## Saccharomyces cerevisiae PSK1 Serine/threonine-protein kinase PSK1

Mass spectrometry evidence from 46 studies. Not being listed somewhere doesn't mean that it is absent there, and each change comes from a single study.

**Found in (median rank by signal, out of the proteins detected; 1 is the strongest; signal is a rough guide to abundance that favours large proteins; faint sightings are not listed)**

  cultured cells: no. 1800 of 3700 (35 studies, middle half 1200 to 2400)

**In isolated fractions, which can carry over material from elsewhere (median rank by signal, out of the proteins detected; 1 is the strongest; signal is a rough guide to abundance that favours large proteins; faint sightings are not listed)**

  cultured cells, soluble fraction: no. 520 of 1800 (1 study)
  cultured cells, ER membranes, Rtn1 immunoisolation: no. 680 of 2300 (1 study)
  cultured cells, chromatin: no. 1000 of 4600 (1 study)
  cultured cells, carbonate-washed membranes: no. 810 of 2900 (1 study)

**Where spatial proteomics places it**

  cytosol: yeast cells

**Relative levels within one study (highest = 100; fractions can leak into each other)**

  fractions of cultured cells: carbonate-washed membranes 100, ER membranes, Rtn1 immunoisolation 82, whole 71, crude membranes 55

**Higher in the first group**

  wild-type Saccharomyces cerevisiae cells grown in SCD medium | tunicamycin (4 h) vs untreated | 3.2x (n=4)
  wild-type Saccharomyces cerevisiae cells grown in SCD medium | rpn4 deletion vs wild type, both untreated | 2.3x (n=4)
  soluble fraction of Saccharomyces cerevisiae cultures | 37 °C for 30 min then recovery at 25 °C vs 25 °C | 1.9x (n=3)
  soluble fraction of Saccharomyces cerevisiae cultures | 42 °C for 30 min then recovery at 25 °C vs 25 °C | 2x (n=3)
  glucose-limited chemostat cultures of Saccharomyces cerevisiae CEN.PK113-7D | two-compartment scale-down system with glucose gradients vs single well-mixed chemostat | 1.8x (n=18)
  Saccharomyces cerevisiae BY4741 cells | 2 h glycerol at 37°C vs glucose, wild type | 1.7x (n=4)
  whole-cell homogenate of Saccharomyces cerevisiae (strain SSY122) cells grown in SCD medium | 8 mM DTT (2 h) vs untreated | 3.5x (n=3)

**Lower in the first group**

  Saccharomyces cerevisiae cells | 2 h recovery vs YPE growth, wild type | 1.5x (n=3)

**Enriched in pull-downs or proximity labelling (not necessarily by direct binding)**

  anti-GFP pull-downs from Saccharomyces cerevisiae cells expressing GFP or GFP-Sgt1 | GFP-Sgt1 pull-down vs GFP alone, after heat shock at 42 °C for 30 min | 2x (n=4)
  anti-GFP pull-downs from Saccharomyces cerevisiae cells | GFP-Psf2 pull-down vs untagged control, S phase | quantified only in S phase GFP-Psf2 (n=3)
  GFP-trap pull-downs from Saccharomyces cerevisiae W303 cells | Mcm4-GFP pull-down vs untagged control, both untreated | 9.5x (n=4)
  GFP-trap pull-downs from Saccharomyces cerevisiae W303 cells | Mcm4-GFP pull-down vs untagged control, both with MMS | 4.9x (n=3)

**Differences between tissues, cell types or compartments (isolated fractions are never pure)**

  Saccharomyces cerevisiae cells expressing Elo3 bait grown in SCD complete medium | Elo3-isolated ER membranes vs whole cell lysate | 1.9x higher (n=3)
  Saccharomyces cerevisiae cells expressing Rtn1 bait grown in SCD complete medium | Rtn1-isolated ER membranes vs whole cell lysate | 2.2x higher (n=3)

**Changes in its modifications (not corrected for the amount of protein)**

  S10 phosphorylation (P31374): Saccharomyces cerevisiae BY4741 cells | starvation vs exponential growth | 9.5x higher (n=2)
  S1013 phosphorylation (P31374): Saccharomyces cerevisiae cells grown in synthetic dextrose complete medium | rapamycin for 1 h vs untreated, in npr1 deletion cells | 1.6x higher (n=3)
  S1023 phosphorylation (P31374): Saccharomyces cerevisiae cells grown in SD medium | 8 days of starvation vs exponential growth, both untreated | 1.7x lower (n=3)
  S1035 phosphorylation (P31374): Saccharomyces cerevisiae cells grown in synthetic dextrose complete medium | rim15 deletion vs wild type, both treated with rapamycin for 1 h | 3.5x higher (n=3)
  S112 phosphorylation (P31374): Saccharomyces cerevisiae wild-type cells grown in synthetic dextrose complete medium | nitrogen starvation vs exponential growth, wild type | 2.2x lower (n=6)
  S13 phosphorylation (P31374): Saccharomyces cerevisiae BY4741 cells | starvation vs exponential growth | 15x higher (n=2)
  S192 phosphorylation (P31374): Saccharomyces cerevisiae cells grown in SD medium | 8 days of starvation vs exponential growth, both untreated | quantified only in day 8 untreated (n=3)
  S192 phosphorylation (P31374): Saccharomyces cerevisiae wild-type cells grown in synthetic dextrose complete medium | nitrogen starvation vs exponential growth, wild type | 7.6x lower (n=6)
  S255 phosphorylation (P31374): Saccharomyces cerevisiae wild-type cells grown in synthetic dextrose complete medium | nitrogen starvation vs exponential growth, wild type | 2.4x lower (n=6)
  S255 phosphorylation (P31374): Saccharomyces cerevisiae BY4741 cells | starvation vs exponential growth | 20x higher (n=2)
  S286 phosphorylation (P31374): Saccharomyces cerevisiae wild-type cells grown in synthetic dextrose complete medium | nitrogen starvation vs exponential growth, wild type | 1.6x lower (n=6)
  S306 phosphorylation (P31374): Saccharomyces cerevisiae wild-type cells grown in synthetic dextrose complete medium | nitrogen starvation vs exponential growth, wild type | 2x lower (n=6)
  S307 phosphorylation (P31374): Saccharomyces cerevisiae wild-type cells grown in synthetic dextrose complete medium | nitrogen starvation vs exponential growth, wild type | 2.3x lower (n=6)
  S598 phosphorylation (P31374): Saccharomyces cerevisiae wild-type cells grown in synthetic dextrose complete medium | nitrogen starvation vs exponential growth, wild type | 8.3x lower (n=6)
  S601 phosphorylation (P31374): Saccharomyces cerevisiae cells grown in synthetic dextrose complete medium | rapamycin for 1 h vs untreated, in npr1 deletion cells | 1.8x higher (n=3)
  S608 phosphorylation (P31374): Saccharomyces cerevisiae cells grown in SD medium | heat shock vs exponential growth, both untreated | quantified only in exponential untreated (n=3)
  S626 phosphorylation (P31374): Saccharomyces cerevisiae cells grown in SD medium | 8 days of starvation vs exponential growth, both untreated | quantified only in day 8 untreated (n=3)
  S626 phosphorylation (P31374): Saccharomyces cerevisiae wild-type cells grown in synthetic dextrose complete medium | nitrogen starvation vs exponential growth, wild type | 2x lower (n=6)
  S626 phosphorylation (P31374): Saccharomyces cerevisiae BY4741 cells | starvation vs exponential growth | 18x higher (n=2)
  S649 phosphorylation (P31374): Saccharomyces cerevisiae cells grown in synthetic dextrose complete medium | rapamycin for 1 h vs untreated, in npr1 deletion cells | 1.7x higher (n=3)
  S656 phosphorylation (P31374): Saccharomyces cerevisiae wild-type cells grown in synthetic dextrose complete medium | nitrogen starvation vs exponential growth, wild type | 1.5x lower (n=6)
  S677 phosphorylation (P31374): Saccharomyces cerevisiae wild-type cells grown in synthetic dextrose complete medium | nitrogen starvation vs exponential growth, wild type | 1.7x higher (n=6)
  S949 phosphorylation (P31374): Saccharomyces cerevisiae cells grown in SD medium | 8 days of starvation vs exponential growth, both untreated | quantified only in day 8 untreated (n=3)
  T236 phosphorylation (P31374): Saccharomyces cerevisiae cells grown in SD medium | 8 days of starvation vs exponential growth, both untreated | quantified only in day 8 untreated (n=3)
  T610 phosphorylation (P31374): Saccharomyces cerevisiae cells grown in SD medium | 8 days of starvation vs exponential growth, both untreated | quantified only in day 8 untreated (n=3)